Title: Monomethyl glutaric acid

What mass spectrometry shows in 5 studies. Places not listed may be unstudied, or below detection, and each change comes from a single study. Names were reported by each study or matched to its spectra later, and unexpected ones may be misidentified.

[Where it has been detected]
blood serum (Homo sapiens): 1 study
keratinocytes (Homo sapiens): 1 study
melanoma cells (Homo sapiens): 1 study
blood plasma (Homo sapiens): 1 study
hypothalamus neurons (Mus musculus): 1 study